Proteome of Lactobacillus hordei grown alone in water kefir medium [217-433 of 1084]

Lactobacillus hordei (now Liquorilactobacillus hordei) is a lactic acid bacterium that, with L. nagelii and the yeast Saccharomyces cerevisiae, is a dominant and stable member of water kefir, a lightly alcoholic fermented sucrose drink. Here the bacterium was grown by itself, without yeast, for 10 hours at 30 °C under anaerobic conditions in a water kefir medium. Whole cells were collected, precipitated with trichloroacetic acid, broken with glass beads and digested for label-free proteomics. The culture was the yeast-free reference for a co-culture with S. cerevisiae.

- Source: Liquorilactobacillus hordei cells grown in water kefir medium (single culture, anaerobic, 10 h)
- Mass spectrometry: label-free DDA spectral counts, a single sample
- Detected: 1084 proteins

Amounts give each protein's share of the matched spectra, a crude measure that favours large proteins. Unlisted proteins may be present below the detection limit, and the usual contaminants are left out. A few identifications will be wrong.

NAD(P)-dependent oxidoreductase (BSQ49_11065): 0.12%; Ribonuclease J (rnj): 0.12%; GTPase Obg (obgE): 0.12%; Mannitol-1-phosphate 5-dehydrogenase (mtlD): 0.12%; Carboxypeptidase (BSQ49_07200): 0.12%; DNA mismatch repair protein MutS (mutS): 0.12%; UDP-N-acetylglucosamine 2-epimerase (non-hydrolyzing) (BSQ49_02200): 0.12%; Diaminopimelate decarboxylase (lysA): 0.12%; Glucohydrolase (BSQ49_09930): 0.12%; Cysteine--tRNA ligase (cysS): 0.12%; Cyclopropane-fatty-acyl-phospholipid synthase (BSQ49_10060): 0.12%; Transcriptional regulator (BSQ49_00880): 0.12%; Translation initiation factor IF-3 (infC): 0.12%; Ribonuclease Y (rny): 0.12%; DUF1797 domain-containing protein (BSQ49_08725): 0.12%; Large ribosomal subunit protein uL15 (rplO): 0.12%; Large ribosomal subunit protein bL31B (rpmE2): 0.12%.
Flagellar motor switch phosphatase FliY (BSQ49_10860): 0.12%; GMP reductase (guaC): 0.12%; Glutamine ABC transporter substrate-binding protein (BSQ49_09245): 0.12%; HAD family hydrolase (BSQ49_03215): 0.12%; Alpha/beta hydrolase fold-3 domain-containing protein (BSQ49_08000): 0.12%; Universal stress protein (BSQ49_00220): 0.12%; Transcription elongation factor GreA (greA): 0.12%; DNA topoisomerase 4 subunit B (parE): 0.12%; ATP synthase gamma chain (atpG): 0.12%; Peptide deformylase (def): 0.12%; 2,5-diketo-D-gluconic acid reductase (BSQ49_02415): 0.12%; GTP diphosphokinase (BSQ49_06605): 0.12%; Septation ring formation regulator EzrA (ezrA): 0.12%; S-adenosylmethionine:tRNA ribosyltransferase-isomerase (queA): 0.12%; Translation initiation factor IF-1 (infA): 0.12%; Fatty acid-binding protein DegV (BSQ49_06210): 0.11%; Dihydrolipoamide acetyltransferase component of pyruvate dehydrogenase complex (BSQ49_00275): 0.11%.
S-adenosylmethionine synthase (metK): 0.11%; PTS mannose family transporter subunit IID (BSQ49_11155): 0.11%; tRNA-specific 2-thiouridylase MnmA (mnmA): 0.11%; RNase adaptor protein RapZ (BSQ49_03125): 0.11%; 4-hydroxy-tetrahydrodipicolinate synthase (dapA): 0.11%; Amidohydrolase (BSQ49_05870): 0.11%; Tryptophan--tRNA ligase (trpS): 0.11%; Short-chain dehydrogenase (BSQ49_10045): 0.11%; Bifunctional protein GlmU (glmU): 0.11%; Cyclic-di-AMP phosphodiesterase (BSQ49_00060): 0.11%; Lactate dehydrogenase (BSQ49_09040): 0.11%; Phosphate acyltransferase (plsX): 0.11%; Lipid II isoglutaminyl synthase (glutamine-hydrolyzing) subunit MurT (murT): 0.11%; DNA ligase (ligA): 0.11%; UvrABC system protein B (uvrB): 0.11%; Nucleoid occlusion protein (BSQ49_10740): 0.1%; lipoate--protein ligase (BSQ49_00285): 0.1%.
cysteine-S-conjugate beta-lyase (BSQ49_09950): 0.1%; Beta-1,6-galactofuranosyltransferase (BSQ49_04365): 0.1%; Protein tyrosine phosphatase (BSQ49_00540): 0.1%; Exopolyphosphatase (BSQ49_04575): 0.1%; SAM-dependent methyltransferase (BSQ49_08265): 0.1%; D-alanine aminotransferase (BSQ49_05380): 0.1%; Aspartyl-tRNA amidotransferase (BSQ49_06545): 0.1%; Cell division protein FtsA (ftsA): 0.1%; ABC transporter ATP-binding protein (BSQ49_01080): 0.1%; Preprotein translocase subunit YajC (BSQ49_03580): 0.1%; Exodeoxyribonuclease 7 small subunit (xseB): 0.1%; CTP synthase (pyrG): 0.1%; Phosphoribosylaminoimidazole-succinocarboxamide synthase (purC): 0.1%; Aminotransferase (BSQ49_02385): 0.1%; P-type Ca(2+) transporter (BSQ49_00870): 0.1%; 2-Cys peroxiredoxin (BSQ49_00585): 0.1%; Large ribosomal subunit protein bL19 (rplS): 0.1%.
Large ribosomal subunit protein uL23 (rplW): 0.1%; dTDP-4-dehydrorhamnose reductase (BSQ49_04025): 0.1%; Chromosome partitioning protein (BSQ49_12305): 0.098%; Ribonuclease R (rnr): 0.098%; Endolytic murein transglycosylase (mltG): 0.098%; Aminopeptidase (BSQ49_02195): 0.098%; Acetyl-coenzyme A carboxylase carboxyl transferase subunit beta (accD): 0.098%; Flavocytochrome c (BSQ49_00605): 0.098%; Peptide ABC transporter permease (BSQ49_01070): 0.098%; Endonuclease MutS2 (mutS2): 0.098%; ATP-dependent helicase/deoxyribonuclease subunit B (rexB): 0.098%; Lipoprotein (BSQ49_02450): 0.098%; Large ribosomal subunit protein uL13 (rplM): 0.098%; dTDP-glucose 4,6-dehydratase (BSQ49_04020): 0.098%; Uridine phosphorylase (BSQ49_06485): 0.098%; Nicotinate phosphoribosyltransferase (BSQ49_02685): 0.098%; Large ribosomal subunit protein uL16 (rplP): 0.098%.
ribonucleoside-diphosphate reductase (BSQ49_02840): 0.098%; 3-oxoacyl-[acyl-carrier-protein] synthase 2 (BSQ49_03615): 0.098%; Thioredoxin reductase (BSQ49_03090): 0.098%; Adenine phosphoribosyltransferase (apt): 0.098%; Glycine--tRNA ligase alpha subunit (glyQ): 0.098%; Short-chain dehydrogenase (BSQ49_07770): 0.098%; Glucosamine-6-phosphate deaminase (nagB): 0.098%; Beta-xylosidase (BSQ49_02020): 0.098%; Fatty acid-binding protein DegV (BSQ49_00415): 0.098%; DNA topoisomerase 4 subunit A (parC): 0.098%; 1,4-dihydroxy-2-naphthoyl-CoA synthase (menB): 0.092%; Peptide ABC transporter substrate-binding protein (BSQ49_02080): 0.092%; 3-oxoacyl-[acyl-carrier-protein] reductase (BSQ49_03610): 0.092%; Small ribosomal subunit protein uS11 (rpsK): 0.092%; Large ribosomal subunit protein uL18 (rplR): 0.092%; UDP-N-acetylglucosamine 1-carboxyvinyltransferase (murA): 0.092%; ATP-dependent helicase/nuclease subunit A (addA): 0.092%.
5-methyltetrahydropteroyltriglutamate--homocysteine methyltransferase (BSQ49_02030): 0.092%; Signal recognition particle receptor FtsY (ftsY): 0.092%; Aldo/keto reductase (BSQ49_00980): 0.092%; 6-phosphogluconolactonase (BSQ49_03305): 0.092%; NlpC/P60 domain-containing protein (BSQ49_02730): 0.092%; Oleate hydratase (BSQ49_10480): 0.092%; Uracil phosphoribosyltransferase (upp): 0.086%; ABC-2 type transporter transmembrane domain-containing protein (BSQ49_10225): 0.086%; ABC transporter permease (BSQ49_07810): 0.086%; Transcriptional regulator (BSQ49_04370): 0.086%; Fructose-1,6-bisphosphatase class 3 (fbp): 0.086%; ATP-dependent Clp protease proteolytic subunit (clpP): 0.086%; HAD family hydrolase (BSQ49_00970): 0.086%; Peptide transporter (BSQ50_11795): 0.086%; Peptide chain release factor 1 (prfA): 0.086%; Zinc metalloprotease (BSQ49_06720): 0.086%; N-acetyldiaminopimelate deacetylase (BSQ49_08345): 0.086%.
Cytidylate kinase (cmk): 0.086%; Fe-S cluster assembly protein SufD (BSQ49_06980): 0.086%; tRNA uridine 5-carboxymethylaminomethyl modification enzyme MnmG (mnmG): 0.086%; DNA-binding response regulator (BSQ49_07230): 0.086%; DNA topoisomerase 1 (topA): 0.086%; Methyltransferase (BSQ49_08475): 0.086%; Co-chaperonin GroES (groES): 0.08%; Anaerobic ribonucleoside-triphosphate reductase (BSQ49_03235): 0.08%; L,D-TPase catalytic domain-containing protein (BSQ49_08500): 0.08%; Pyridine nucleotide-disulfide oxidoreductase (BSQ49_09190): 0.08%; Chemotaxis protein CheA (BSQ49_10885): 0.08%; Phosphoribosylformylglycinamidine synthase subunit PurL (purL): 0.08%; Ribose-5-phosphate isomerase A (rpiA): 0.08%; Large ribosomal subunit protein uL14 (rplN): 0.08%; Mannose-6-phosphate isomerase (BSQ49_07100): 0.08%; Dihydrofolate reductase (BSQ49_06330): 0.08%; Glutathione reductase (BSQ49_10665): 0.08%.
Large ribosomal subunit protein bL27 (rpmA): 0.08%; Small ribosomal subunit protein uS12 (rpsL): 0.08%; DNA starvation/stationary phase protection protein (BSQ49_00505): 0.08%; Transcription termination/antitermination protein NusG (nusG): 0.08%; Cell cycle protein GpsB (gpsB): 0.08%; Hypoxanthine phosphoribosyltransferase (BSQ49_02605): 0.08%; UPF0342 protein BSQ49_03390 (BSQ49_03390): 0.08%; 3'-5' exonuclease (BSQ49_03405): 0.08%; Tautomerase (BSQ49_04735): 0.08%; Glucokinase (BSQ49_07715): 0.08%; Phosphate ABC transporter ATP-binding protein (BSQ49_08560): 0.08%; Phenylalanine--tRNA ligase alpha subunit (pheS): 0.08%; Peptide ABC transporter substrate-binding protein (BSQ49_10460): 0.08%; protein-N(pi)-phosphohistidine--sucrose phosphotransferase (BSQ49_00775): 0.08%; Peptide ABC transporter substrate-binding protein (BSQ49_00740): 0.08%; Carboxypeptidase (BSQ49_07815): 0.08%; Cd(2+)-exporting ATPase (BSQ50_11965): 0.08%.
Cytosine deaminase (BSQ49_04505): 0.08%; Ribosome-recycling factor (frr): 0.08%; Large ribosomal subunit protein bL17 (rplQ): 0.08%; Pyruvate dehydrogenase E1 component subunit alpha (BSQ49_00265): 0.074%; GTPase HflX (hflX): 0.074%; N5-carboxyaminoimidazole ribonucleotide synthase (purK): 0.074%; Multidrug ABC transporter ATP-binding protein (BSQ49_01335): 0.074%; Chromosomal replication initiator protein DnaA (dnaA): 0.074%; Glutamate ABC transporter substrate-binding protein (BSQ49_12320): 0.074%; Phenazine biosynthesis protein PhzF (BSQ49_05750): 0.074%; Cell surface protein (BSQ49_08600): 0.074%; Peptidyl-prolyl cis-trans isomerase (BSQ49_08180): 0.074%; NADPH-dependent 7-cyano-7-deazaguanine reductase (queF): 0.074%; Elongation factor 4 (lepA): 0.074%; Acid sugar phosphatase (BSQ49_08245): 0.074%; UDP-N-acetylmuramoyl-L-alanyl-D-glutamate--2,6-diaminopimelate ligase (murE): 0.074%; CamS family sex pheromone protein (BSQ49_01905): 0.074%.
Flagellar motor switch protein FliG (fliG): 0.074%; Glucose-1-phosphate thymidylyltransferase (BSQ49_04010): 0.074%; Aspartate aminotransferase (BSQ49_01850): 0.074%; Xaa-Pro dipeptidase (BSQ49_06850): 0.074%; Helicase (BSQ49_02180): 0.074%; Exonuclease SbcC (BSQ49_04560): 0.074%; Phosphoglycerate dehydrogenase (BSQ49_04515): 0.074%; acetyl-CoA carboxytransferase (BSQ49_03640): 0.074%; Uncharacterized protein (BSQ49_06360): 0.074%; ATPase (BSQ50_11925): 0.074%; UPF0154 protein BSQ49_06775 (BSQ49_06775): 0.074%; Peptidase M16 (BSQ49_03340): 0.074%; Citrate lyase alpha chain (BSQ49_11220): 0.074%; CBS domain-containing protein (BSQ49_02560): 0.074%; Glycosyl transferase family 2 (BSQ49_04345): 0.074%; 3-hydroxyacyl-[acyl-carrier-protein] dehydratase FabZ (fabZ): 0.074%; VOC domain-containing protein (BSQ49_11670): 0.074%.
Malolactic enzyme (BSQ49_01295): 0.074%; ASCH protein (BSQ49_04185): 0.074%; UDP-N-acetylglucosamine--N-acetylmuramyl-(pentapeptide) pyrophosphoryl-undecaprenol N-acetylglucosamine transferase (murG): 0.074%; UDP-galactopyranose mutase (BSQ49_00365): 0.074%; carbonic anhydrase (BSQ49_00940): 0.074%; Peptide ABC transporter ATP-binding protein (BSQ49_05410): 0.074%; Sucrose-6-phosphate hydrolase (BSQ49_00770): 0.074%; Penicillin-binding protein (BSQ49_07740): 0.074%; RNA-binding protein (BSQ49_00020): 0.074%; RNA methyltransferase (BSQ49_07175): 0.068%; 1-acyl-sn-glycerol-3-phosphate acyltransferase (BSQ49_06770): 0.068%; DNA polymerase III subunit alpha (BSQ49_06455): 0.068%; Peptide ABC transporter ATP-binding protein (BSQ49_09250): 0.068%; Farnesyl pyrophosphate synthetase (BSQ49_11255): 0.068%; Glycosyltransferase (BSQ49_08735): 0.068%; Divalent metal cation transporter (BSQ49_10330): 0.068%; Phosphosugar isomerase (BSQ50_11575): 0.068%.
NADPH-dependent FMN reductase (BSQ49_01195): 0.068%; DHH family phosphoesterase (BSQ49_03665): 0.068%; Amino acid permease (BSQ49_03430): 0.068%; Septum site-determining protein MinD (BSQ49_04700): 0.068%; Multidrug ABC transporter permease (BSQ49_08870): 0.068%; Lactate racemization operon protein LarA (BSQ49_00445): 0.068%; Transcriptional regulatory protein WalR (BSQ49_00155): 0.068%; NADPH:quinone reductase (BSQ49_00850): 0.068%; Queuine tRNA-ribosyltransferase (tgt): 0.068%; Beta-1,6-galactofuranosyltransferase (BSQ49_04000): 0.068%; HD domain-containing protein (BSQ49_02470): 0.068%; Histidine phosphatase family protein (BSQ49_09980): 0.068%; L-lactate oxidase (BSQ49_03680): 0.068%.